== glgB 1,4-alpha-glucan branching enzyme GlgB, Pseudomonas aeruginosa [A0A0H2Z9J4] ==

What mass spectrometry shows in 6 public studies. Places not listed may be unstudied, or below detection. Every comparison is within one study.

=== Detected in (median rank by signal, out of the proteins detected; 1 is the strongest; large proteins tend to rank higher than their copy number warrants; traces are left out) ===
  pellicle biofilm: #890 of 1800 (1 study)
  cultured cells: #1400 of 3900 (5 studies, 860 to 2400)

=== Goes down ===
  Pseudomonas aeruginosa UCBPP-PA14 cells in MOPS minimal medium; nutrient-replete growth vs 48 h nitrogen starvation: 11× (n=4)